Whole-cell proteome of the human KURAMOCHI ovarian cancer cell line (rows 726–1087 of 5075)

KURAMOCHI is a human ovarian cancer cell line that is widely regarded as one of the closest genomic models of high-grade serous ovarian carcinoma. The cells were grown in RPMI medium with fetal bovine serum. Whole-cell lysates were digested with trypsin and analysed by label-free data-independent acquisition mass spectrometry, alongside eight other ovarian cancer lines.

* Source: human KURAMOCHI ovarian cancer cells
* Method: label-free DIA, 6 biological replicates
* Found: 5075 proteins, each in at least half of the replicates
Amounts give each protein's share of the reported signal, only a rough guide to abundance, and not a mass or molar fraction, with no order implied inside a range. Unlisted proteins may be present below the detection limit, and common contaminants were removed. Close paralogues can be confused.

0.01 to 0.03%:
* AARS1 Alanine--tRNA ligase, cytoplasmic [P49588]
* ABCF1 ATP-binding cassette sub-family F member 1 [Q8NE71]
* ABLIM1 Actin-binding LIM protein 1 [O14639]
* ACAD9 Complex I assembly factor ACAD9, mitochondrial [Q9H845]
* ACTR1B/ACTR1A Beta-centractin [P42025]
* ADH5 Alcohol dehydrogenase class-3 [P11766]
* ADK Adenosine kinase [P55263]
* ADSS2 Adenylosuccinate synthetase isozyme 2 [P30520]
* AFAP1L2 Actin filament-associated protein 1-like 2 [Q8N4X5]
* AFDN Afadin [P55196]
* AGK Acylglycerol kinase, mitochondrial [Q53H12]
* AGL Glycogen debranching enzyme [P35573]
* AIF1L Allograft inflammatory factor 1-like [Q9BQI0]
* AIMP2 Aminoacyl tRNA synthase complex-interacting multifunctional protein 2 [Q13155]
* AK1 Adenylate kinase isoenzyme 1 [P00568]
* AK4 Adenylate kinase 4, mitochondrial [P27144]
* ALDH18A1 Delta-1-pyrroline-5-carboxylate synthase [P54886]
* ALDH7A1 Alpha-aminoadipic semialdehyde dehydrogenase [P49419]
* ALDH9A1 4-trimethylaminobutyraldehyde dehydrogenase [P49189]
* AP2A1 AP-2 complex subunit alpha-1 [O95782]
* AP2B1/AP1B1 AP-2 complex subunit beta [P63010]
* AP2M1 AP-2 complex subunit mu [Q96CW1]
* APEH Acylamino-acid-releasing enzyme [P13798]
* APMAP Adipocyte plasma membrane-associated protein [Q9HDC9]
* ARF6 ADP-ribosylation factor 6 [P62330]
* ARHGAP1 Rho GTPase-activating protein 1 [Q07960]
* ARHGEF1 Rho guanine nucleotide exchange factor 1 [Q92888]
* ARPC3 Actin-related protein 2/3 complex subunit 3 [O15145]
* ASPH Aspartyl/asparaginyl beta-hydroxylase [Q12797]
* ATAD3A ATPase family AAA domain-containing protein 3A [Q9NVI7]
* ATL3 Atlastin-3 [Q6DD88]
* ATOX1 Copper transport protein ATOX1 [O00244]
* ATP1B1 Sodium/potassium-transporting ATPase subunit beta-1 [P05026]
* ATP1B3 Sodium/potassium-transporting ATPase subunit beta-3 [P54709]
* ATP2B4 Plasma membrane calcium-transporting ATPase 4 [P23634]
* ATP5ME ATP synthase F(0) complex subunit e, mitochondrial [P56385]
* ATP5PB ATP synthase peripheral stalk subunit b, mitochondrial [P24539]
* ATP5PD ATP synthase peripheral stalk subunit d, mitochondrial [O75947]
* BACC1 BPTF-associated chromatin complex component 1 [Q8IXM2]
* BCAP31 B-cell receptor-associated protein 31 [P51572]
* BCKDHA 2-oxoisovalerate dehydrogenase subunit alpha, mitochondrial [P12694]
* BPNT1 3'(2'),5'-bisphosphate nucleotidase 1 [O95861]
* BPNT2 Golgi-resident adenosine 3',5'-bisphosphate 3'-phosphatase [Q9NX62]
* BZW2 eIF5-mimic protein 1 [Q9Y6E2]
* CA2 Carbonic anhydrase 2 [P00918]
* CAP2 Adenylyl cyclase-associated protein 2 [P40123]
* CARS1 Cysteine--tRNA ligase, cytoplasmic [P49589]
* CD9 CD9 antigen [P21926]
* CDK1 Cyclin-dependent kinase 1 [P06493]
* CHCHD3 MICOS complex subunit MIC19 [Q9NX63]
* CHMP4B Charged multivesicular body protein 4b [Q9H444]
* CLINT1 Clathrin interactor 1 [Q14677]
* CNDP2 Cytosolic non-specific dipeptidase [Q96KP4]
* COL18A1 Collagen alpha-1(XVIII) chain [P39060]
* COLEC12 Collectin-12 [Q5KU26]
* COPG1 Coatomer subunit gamma-1 [Q9Y678]
* COPZ1 Coatomer subunit zeta-1 [P61923]
* CORO1C Coronin-1C [Q9ULV4]
* COX5A Cytochrome c oxidase subunit 5A, mitochondrial [P20674]
* CPOX Oxygen-dependent coproporphyrinogen-III oxidase, mitochondrial [P36551]
* CPSF7 Cleavage and polyadenylation specificity factor subunit 7 [Q8N684]
* CPT2 Carnitine O-palmitoyltransferase 2, mitochondrial [P23786]
* CRTAP Cartilage-associated protein [O75718]
* CRYZ Quinone oxidoreductase [Q08257]
* CYC1 Cytochrome c1, heme protein, mitochondrial [P08574]
* CYFIP1 Cytoplasmic FMR1-interacting protein 1 [Q7L576]
* DAD1 Dolichyl-diphosphooligosaccharide--protein glycosyltransferase subunit DAD1 [P61803]
* DCXR L-xylulose reductase [Q7Z4W1]
* DDB2 DNA damage-binding protein 2 [Q92466]
* DDT D-dopachrome decarboxylase [P30046]
* DDX1 ATP-dependent RNA helicase DDX1 [Q92499]
* DDX3X ATP-dependent RNA helicase DDX3X [O00571]
* DDX5 Probable ATP-dependent RNA helicase DDX5 [P17844]
* DDX6 Probable ATP-dependent RNA helicase DDX6 [P26196]
* DHX15 ATP-dependent RNA helicase DHX15 [O43143]
* DIAPH1 Protein diaphanous homolog 1 [O60610]
* DLAT Dihydrolipoyllysine-residue acetyltransferase component of pyruvate dehydrogenase complex, mitochondrial [P10515]
* DNAJA3 DnaJ homolog subfamily A member 3, mitochondrial [Q96EY1]
* DNAJC8 DnaJ homolog subfamily C member 8 [O75937]
* DNPEP Aspartyl aminopeptidase [Q9ULA0]
* DPYSL5 Dihydropyrimidinase-related protein 5 [Q9BPU6]
* DRG1 Developmentally-regulated GTP-binding protein 1 [Q9Y295]
* DYNC1I2 Cytoplasmic dynein 1 intermediate chain 2 [Q13409]
* DYNC1LI2 Cytoplasmic dynein 1 light intermediate chain 2 [O43237]
* DYNLL1/DYNLL2 Dynein light chain 1, cytoplasmic [P63167]
* DYNLRB1 Dynein light chain roadblock-type 1 [Q9NP97]
* ECI1 Enoyl-CoA delta isomerase 1, mitochondrial [P42126]
* EFHD2 EF-hand domain-containing protein D2 [Q96C19]
* EHD1 EH domain-containing protein 1 [Q9H4M9]
* EIF2B4 Translation initiation factor eIF2B subunit delta [Q9UI10]
* EIF2S1 Eukaryotic translation initiation factor 2 subunit 1 [P05198]
* EIF3A Eukaryotic translation initiation factor 3 subunit A [Q14152]
* EIF3B Eukaryotic translation initiation factor 3 subunit B [P55884]
* EIF3C Eukaryotic translation initiation factor 3 subunit C [Q99613]
* EIF3E Eukaryotic translation initiation factor 3 subunit E [P60228]
* EIF3F Eukaryotic translation initiation factor 3 subunit F [O00303]
* EIF3H Eukaryotic translation initiation factor 3 subunit H [O15372]
* EIF3J Eukaryotic translation initiation factor 3 subunit J [O75822]
* EIF3K Eukaryotic translation initiation factor 3 subunit K [Q9UBQ5]
* EIF4A3 Eukaryotic initiation factor 4A-III [P38919]
* EIF5B Eukaryotic translation initiation factor 5B [O60841]
* EIF6 Eukaryotic translation initiation factor 6 [P56537]
* ELAVL1 ELAV-like protein 1 [Q15717]
* EML4 Echinoderm microtubule-associated protein-like 4 [Q9HC35]
* ENAH Protein enabled homolog [Q8N8S7]
* ENSA Alpha-endosulfine [O43768]
* ERP44 Endoplasmic reticulum resident protein 44 [Q9BS26]
* ETFA Electron transfer flavoprotein subunit alpha, mitochondrial [P13804]
* ETHE1 Persulfide dioxygenase ETHE1, mitochondrial [O95571]
* FABP5 Fatty acid-binding protein 5 [Q01469]
* FARSB Phenylalanine--tRNA ligase beta subunit [Q9NSD9]
* FASN Fatty acid synthase [P49327]
* FHL2 Four and a half LIM domains protein 2 [Q14192]
* FKBP4 Peptidyl-prolyl cis-trans isomerase FKBP4 [Q02790]
* FKBP8 Peptidyl-prolyl cis-trans isomerase FKBP8 [Q14318]
* GARS1 Glycine--tRNA ligase [P41250]
* GBE1 1,4-alpha-glucan-branching enzyme [Q04446]
* GBP2 Guanylate-binding protein 2 [P32456]
* GCSH Glycine cleavage system H protein, mitochondrial [P23434]
* GET3 ATPase GET3 [O43681]
* GFM1 Elongation factor G, mitochondrial [Q96RP9]
* GLRX3 Glutaredoxin-3 [O76003]
* GNS N-acetylglucosamine-6-sulfatase [P15586]
* GOT1 Aspartate aminotransferase, cytoplasmic [P17174]
* GPX1 Glutathione peroxidase 1 [P07203]
* GSDMD Gasdermin-D [P57764]
* GSTK1 Glutathione S-transferase kappa 1 [Q9Y2Q3]
* GSTM2 Glutathione S-transferase Mu 2 [P28161]
* GYG1 Glycogenin-1 [P46976]
* GYS1 Glycogen [starch] synthase, muscle [P13807]
* HACD2 Very-long-chain (3R)-3-hydroxyacyl-CoA dehydratase 2 [Q6Y1H2]
* HAT1 Histone acetyltransferase type B catalytic subunit [O14929]
* HDAC1 Histone deacetylase 1 [Q13547]
* HMGB2 High mobility group protein B2 [P26583]
* HNRNPA0 Heterogeneous nuclear ribonucleoprotein A0 [Q13151]
* HNRNPAB Heterogeneous nuclear ribonucleoprotein A/B [Q99729]
* HSD17B10 3-hydroxyacyl-CoA dehydrogenase type-2 [Q99714]
* HSPA2 Heat shock-related 70 kDa protein 2 [P54652]
* HSPG2 Basement membrane-specific heparan sulfate proteoglycan core protein [P98160]
* IDE Insulin-degrading enzyme [P14735]
* IPO4 Importin-4 [Q8TEX9]
* IPO9 Importin-9 [Q96P70]
* ITGAV Integrin alpha-V [P06756]
* IVD Isovaleryl-CoA dehydrogenase, mitochondrial [P26440]
* KARS1 Lysine--tRNA ligase [Q15046]
* KPNA3 Importin subunit alpha-4 [O00505]
* KPNA6 Importin subunit alpha-7 [O60684]
* KRAS GTPase KRas [P01116]
* KRT19 Keratin, type I cytoskeletal 19 [P08727]
* LAMB1 Laminin subunit beta-1 [P07942]
* LAMB2 Laminin subunit beta-2 [P55268]
* LAMTOR1 Ragulator complex protein LAMTOR1 [Q6IAA8]
* LARP1 La-related protein 1 [Q6PKG0]
* LBR Delta(14)-sterol reductase LBR [Q14739]
* LIMS1 LIM and senescent cell antigen-like-containing domain protein 1 [P48059]
* LIN7C Protein lin-7 homolog C [Q9NUP9]
* LMAN2 Vesicular integral-membrane protein VIP36 [Q12907]
* LMNB1 Lamin-B1 [P20700]
* LMNB2 Lamin-B2 [Q03252]
* LMOD1 Leiomodin-1 [P29536]
* LONP1 Lon protease homolog, mitochondrial [P36776]
* LPP Lipoma-preferred partner [Q93052]
* LRRC40 Leucine-rich repeat-containing protein 40 [Q9H9A6]
* LRRC47 Leucine-rich repeat-containing protein 47 [Q8N1G4]
* LSM2 U6 snRNA-associated Sm-like protein LSm2 [Q9Y333]
* MAGOH/MAGOHB Protein mago nashi homolog [P61326]
* MAP1B Microtubule-associated protein 1B [P46821]
* MATR3 Matrin-3 [P43243]
* MCAM Cell surface glycoprotein MUC18 [P43121]
* MCM2 DNA replication licensing factor MCM2 [P49736]
* MCM3 DNA replication licensing factor MCM3 [P25205]
* MCM4 DNA replication licensing factor MCM4 [P33991]
* MCTS1 Malignant T-cell-amplified sequence 1 [Q9ULC4]
* MESD LRP chaperone MESD [Q14696]
* MRPL19 Large ribosomal subunit protein bL19m [P49406]
* MTHFD2 Bifunctional methylenetetrahydrofolate dehydrogenase/cyclohydrolase, mitochondrial [P13995]
* MYCBP c-Myc-binding protein [Q99417]
* MYLK Myosin light chain kinase, smooth muscle [Q15746]
* MYOF Myoferlin [Q9NZM1]
* NAGK N-acetyl-D-glucosamine kinase [Q9UJ70]
* NAP1L4 Nucleosome assembly protein 1-like 4 [Q99733]
* NAXE NAD(P)H-hydrate epimerase [Q8NCW5]
* NCAM1 Neural cell adhesion molecule 1 [P13591]
* NCK1 SH2/SH3 adapter protein NCK1 [P16333]
* NDUFB11 NADH dehydrogenase [ubiquinone] 1 beta subcomplex subunit 11, mitochondrial [Q9NX14]
* NECAP2 Adaptin ear-binding coat-associated protein 2 [Q9NVZ3]
* NELFE Negative elongation factor E [P18615]
* NIPSNAP1 Protein NipSnap homolog 1 [Q9BPW8]
* NIPSNAP2 Protein NipSnap homolog 2 [O75323]
* NNT NAD(P) transhydrogenase, mitochondrial [Q13423]
* NOP2 28S rRNA (cytosine(4447)-C(5))-methyltransferase [P46087]
* NOP58 Nucleolar protein 58 [Q9Y2X3]
* NPEPPS Puromycin-sensitive aminopeptidase [P55786]
* NUDC Nuclear migration protein nudC [Q9Y266]
* NUDCD1 NudC domain-containing protein 1 [Q96RS6]
* NUDT21 Cleavage and polyadenylation specificity factor subunit 5 [O43809]
* NUDT3 Diphosphoinositol polyphosphate phosphohydrolase 1 [O95989]
* NUP107 Nuclear pore complex protein Nup107 [P57740]
* NUP93 Nuclear pore complex protein Nup93 [Q8N1F7]
* OAT Ornithine aminotransferase, mitochondrial [P04181]
* P4HA1 Prolyl 4-hydroxylase subunit alpha-1 [P13674]
* PALLD Palladin [Q8WX93]
* PBXIP1 Pre-B-cell leukemia transcription factor-interacting protein 1 [Q96AQ6]
* PCBD1 Pterin-4-alpha-carbinolamine dehydratase [P61457]
* PCNP PEST proteolytic signal-containing nuclear protein [Q8WW12]
* PDAP1 28 kDa heat- and acid-stable phosphoprotein [Q13442]
* PDCD6 Programmed cell death protein 6 [O75340]
* PDCD6IP Programmed cell death 6-interacting protein [Q8WUM4]
* PDCL3 Phosducin-like protein 3 [Q9H2J4]
* PDLIM4 PDZ and LIM domain protein 4 [P50479]
* PDLIM5 PDZ and LIM domain protein 5 [Q96HC4]
* PDPR Pyruvate dehydrogenase phosphatase regulatory subunit, mitochondrial [Q8NCN5]
* PELP1 Proline-, glutamic acid- and leucine-rich protein 1 [Q8IZL8]
* PGM1 Phosphoglucomutase-1 [P36871]
* PGP Glycerol-3-phosphate phosphatase [A6NDG6]
* PHF5A PHD finger-like domain-containing protein 5A [Q7RTV0]
* PLD3 5'-3' exonuclease PLD3 [Q8IV08]
* PLIN3 Perilipin-3 [O60664]
* PLOD1 Procollagen-lysine,2-oxoglutarate 5-dioxygenase 1 [Q02809]
* PLPBP Pyridoxal phosphate homeostasis protein [O94903]
* PLS3 Plastin-3 [P13797]
* PMM2 Phosphomannomutase 2 [O15305]
* PMPCB Mitochondrial-processing peptidase subunit beta [O75439]
* PNP Purine nucleoside phosphorylase [P00491]
* PPP1CA Serine/threonine-protein phosphatase PP1-alpha catalytic subunit [P62136]
* PPP1R12A Protein phosphatase 1 regulatory subunit 12A [O14974]
* PPP1R2 Protein phosphatase inhibitor 2 [P41236]
* PPP5C Serine/threonine-protein phosphatase 5 [P53041]
* PRDX4 Peroxiredoxin-4 [Q13162]
* PREP Prolyl endopeptidase [P48147]
* PRMT1 Protein arginine N-methyltransferase 1 [Q99873]
* PRMT5 Protein arginine N-methyltransferase 5 [O14744]
* PSIP1 PC4 and SFRS1-interacting protein [O75475]
* PSMB2 Proteasome subunit beta type-2 [P49721]
* PSMB5 Proteasome subunit beta type-5 [P28074]
* PSMC6 26S proteasome regulatory subunit 10B [P62333]
* PSMD1 26S proteasome non-ATPase regulatory subunit 1 [Q99460]
* PSMD14 26S proteasome non-ATPase regulatory subunit 14 [O00487]
* PSMD2 26S proteasome non-ATPase regulatory subunit 2 [Q13200]
* PSMD4 26S proteasome non-ATPase regulatory subunit 4 [P55036]
* PSMD5 26S proteasome non-ATPase regulatory subunit 5 [Q16401]
* PSPC1 Paraspeckle component 1 [Q8WXF1]
* PTBP2 Polypyrimidine tract-binding protein 2 [Q9UKA9]
* PTK7 Inactive tyrosine-protein kinase 7 [Q13308]
* PTPA Serine/threonine-protein phosphatase 2A activator [Q15257]
* PTPN1 Tyrosine-protein phosphatase non-receptor type 1 [P18031]
* QDPR Dihydropteridine reductase [P09417]
* RAB11B Ras-related protein Rab-11B [Q15907]
* RAB13 Ras-related protein Rab-13 [P51153]
* RAB14 Ras-related protein Rab-14 [P61106]
* RAB18 Ras-related protein Rab-18 [Q9NP72]
* RAB5C Ras-related protein Rab-5C [P51148]
* RAB6A Ras-related protein Rab-6A [P20340]
* RAC1 Ras-related C3 botulinum toxin substrate 1 [P63000]
* RAD23A UV excision repair protein RAD23 homolog A [P54725]
* RARS1 Arginine--tRNA ligase, cytoplasmic [P54136]
* RBM12 RNA-binding protein 12 [Q9NTZ6]
* RBM14 RNA-binding protein 14 [Q96PK6]
* RBM39 RNA-binding protein 39 [Q14498]
* RBM4B/RBM4 RNA-binding protein 4B [Q9BQ04]
* RBMX RNA-binding motif protein, X chromosome [P38159]
* RCN3 Reticulocalbin-3 [Q96D15]
* RDX Radixin [P35241]
* RER1 Protein RER1 [O15258]
* REXO2 Oligoribonuclease, mitochondrial [Q9Y3B8]
* RHEB GTP-binding protein Rheb [Q15382]
* RO60 RNA-binding protein RO60 [P10155]
* RPA2 Replication protein A 32 kDa subunit [P15927]
* RPL35A Large ribosomal subunit protein eL33 [P18077]
* RPL36A Large ribosomal subunit protein eL42 [P83881]
* RPL37A Large ribosomal subunit protein eL43 [P61513]
* RPS10 Small ribosomal subunit protein eS10 [P46783]
* RPS20 Small ribosomal subunit protein uS10 [P60866]
* RPS29 Small ribosomal subunit protein uS14 [P62273]
* RSU1 Ras suppressor protein 1 [Q15404]
* RTCA RNA 3'-terminal phosphate cyclase [O00442]
* RTCB RNA-splicing ligase RtcB homolog [Q9Y3I0]
* SAE1 SUMO-activating enzyme subunit 1 [Q9UBE0]
* SAFB Scaffold attachment factor B1 [Q15424]
* SAMM50 Sorting and assembly machinery component 50 homolog [Q9Y512]
* SAR1A Small COPII coat GTPase SAR1A [Q9NR31]
* SARNP SAP domain-containing ribonucleoprotein [P82979]
* SARS1 Serine--tRNA ligase, cytoplasmic [P49591]
* SARS2 Serine--tRNA ligase, mitochondrial [Q9NP81]
* SCARB2 Lysosome membrane protein 2 [Q14108]
* SCCPDH Saccharopine dehydrogenase-like oxidoreductase [Q8NBX0]
* SCRIB Protein scribble homolog [Q14160]
* SCRN1 Secernin-1 [Q12765]
* SDHA Succinate dehydrogenase [ubiquinone] flavoprotein subunit, mitochondrial [P31040]
* SEC13 Protein SEC13 homolog [P55735]
* SEC23A Protein transport protein Sec23A [Q15436]
* SEC24C Protein transport protein Sec24C [P53992]
* SEC61A1 Protein transport protein Sec61 subunit alpha isoform 1 [P61619]
* SEC61B Protein transport protein Sec61 subunit beta [P60468]
* SF1 Splicing factor 1 [Q15637]
* SF3B2 Splicing factor 3B subunit 2 [Q13435]
* SF3B3 Splicing factor 3B subunit 3 [Q15393]
* SLC25A1 Tricarboxylate transport protein, mitochondrial [P53007]
* SLC25A6 ADP/ATP translocase 3 [P12236]
* SMC1A Structural maintenance of chromosomes protein 1A [Q14683]
* SMC5 Structural maintenance of chromosomes protein 5 [Q8IY18]
* SMS Spermine synthase [P52788]
* SNRNP40 U5 small nuclear ribonucleoprotein 40 kDa protein [Q96DI7]
* SNRPA1 U2 small nuclear ribonucleoprotein A' [P09661]
* SNRPB Small nuclear ribonucleoprotein-associated proteins B and B' [P14678]
* SNRPD1 Small nuclear ribonucleoprotein Sm D1 [P62314]
* SNRPE Small nuclear ribonucleoprotein E [P62304]
* SRP14 Signal recognition particle 14 kDa protein [P37108]
* SSR4 Translocon-associated protein subunit delta [P51571]
* STAU1 Double-stranded RNA-binding protein Staufen homolog 1 [O95793]
* STEAP4 Metalloreductase STEAP4 [Q687X5]
* STX7 Syntaxin-7 [O15400]
* SUPT16H FACT complex subunit SPT16 [Q9Y5B9]
* SURF4 Surfeit locus protein 4 [O15260]
* SYNGR2 Synaptogyrin-2 [O43760]
* TATDN1 Deoxyribonuclease TATDN1 [Q6P1N9]
* TAX1BP3 Tax1-binding protein 3 [O14907]
* TBCB Tubulin-folding cofactor B [Q99426]
* TCEA1 Transcription elongation factor A protein 1 [P23193]
* TGM2 Protein-glutamine gamma-glutamyltransferase 2 [P21980]
* THEM6 Protein THEM6 [Q8WUY1]
* THRAP3 Thyroid hormone receptor-associated protein 3 [Q9Y2W1]
* TIA1/TIAL1 Cytotoxic granule associated RNA binding protein TIA1 [P31483]
* TIMM50 Mitochondrial import inner membrane translocase subunit TIM50 [Q3ZCQ8]
* TIMP3 Metalloproteinase inhibitor 3 [P35625]
* TMEM106B Transmembrane protein 106B [Q9NUM4]
* TMEM65 Transmembrane protein 65 [Q6PI78]
* TMOD3 Tropomodulin-3 [Q9NYL9]
* TNPO2/TNPO1 Transportin-2 [O14787]
* TOMM22 Mitochondrial import receptor subunit TOM22 homolog [Q9NS69]
* TOP1 DNA topoisomerase 1 [P11387]
* TPR Nucleoprotein TPR [P12270]
* TPT1 Translationally-controlled tumor protein [P13693]
* TRAM1 Translocating chain-associated membrane protein 1 [Q15629]
* TRIM25 E3 ubiquitin/ISG15 ligase TRIM25 [Q14258]
* TRIP13 Pachytene checkpoint protein 2 homolog [Q15645]
* TRIP6 Thyroid receptor-interacting protein 6 [Q15654]
* TSN Translin [Q15631]
* TUBB6 Tubulin beta-6 chain [Q9BUF5]
* UBA6 Ubiquitin-like modifier-activating enzyme 6 [A0AVT1]
* UBAP2L Ubiquitin-associated protein 2-like [Q14157]
* UBE2H Ubiquitin-conjugating enzyme E2 H [P62256]
* UBE2K Ubiquitin-conjugating enzyme E2 K [P61086]
* UBE2L3 Ubiquitin-conjugating enzyme E2 L3 [P68036]
* UBLCP1 Ubiquitin-like domain-containing CTD phosphatase 1 [Q8WVY7]
* UCHL3 Ubiquitin carboxyl-terminal hydrolase isozyme L3 [P15374]
* UGGT1 UDP-glucose:glycoprotein glucosyltransferase 1 [Q9NYU2]
* UQCRB Cytochrome b-c1 complex subunit 7 [P14927]
* UROD Uroporphyrinogen decarboxylase [P06132]
* USO1 General vesicular transport factor p115 [O60763]
* USP14 Ubiquitin carboxyl-terminal hydrolase 14 [P54578]
* USP39 Ubiquitin carboxyl-terminal hydrolase 39 [Q53GS9]
* VAPA Vesicle-associated membrane protein-associated protein A [Q9P0L0]
* VARS1 Valine--tRNA ligase [P26640]
* VASP Vasodilator-stimulated phosphoprotein [P50552]
* VAV2 Guanine nucleotide exchange factor VAV2 [P52735]
* VDAC3 Non-selective voltage-gated ion channel VDAC3 [Q9Y277]
* VPS26A Vacuolar protein sorting-associated protein 26A [O75436]
* VTA1 Vacuolar protein sorting-associated protein VTA1 homolog [Q9NP79]
* WDR77 Methylosome protein WDR77 [Q9BQA1]
* XPO1 Exportin-1 [O14980]
* YWHAH 14-3-3 protein eta [Q04917]